# XB5733004.L (LOC733268 protein) in Xenopus laevis

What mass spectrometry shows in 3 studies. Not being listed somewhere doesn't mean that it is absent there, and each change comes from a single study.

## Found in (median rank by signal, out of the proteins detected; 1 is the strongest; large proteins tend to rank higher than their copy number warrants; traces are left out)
• oocytes: #310 of 5100 (1 study)

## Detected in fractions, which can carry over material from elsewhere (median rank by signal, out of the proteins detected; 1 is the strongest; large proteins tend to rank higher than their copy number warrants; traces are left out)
• egg extract, sucrose gradient fraction: #270 of 2000 (1 study)

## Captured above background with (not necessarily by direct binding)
• Nrp1 pull-down vs IgG control pull-down, in anti-IgG, anti-DCC and anti-Nrp1 immunoprecipitates from brains of Xenopus laevis embryos: quantified only in Nrp1 IP (n=2)

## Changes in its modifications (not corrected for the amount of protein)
• S41 phosphorylation (Q0IH65): Gwl depletion vs control antibody, at germinal vesicle breakdown, in progesterone-matured Xenopus laevis oocytes injected with HA-TRIM21 mRNA: 22× lower (n=5)
• S41 phosphorylation (Q0IH65): Gwl depletion vs control antibody, 4 h after germinal vesicle breakdown, in progesterone-matured Xenopus laevis oocytes injected with HA-TRIM21 mRNA: 33× lower (n=5)
• S48 phosphorylation (Q0IH65): Gwl depletion vs control antibody, at germinal vesicle breakdown, in progesterone-matured Xenopus laevis oocytes injected with HA-TRIM21 mRNA: 24× lower (n=5)
• S48 phosphorylation (Q0IH65): Gwl depletion vs control antibody, 4 h after germinal vesicle breakdown, in progesterone-matured Xenopus laevis oocytes injected with HA-TRIM21 mRNA: 12× lower (n=5)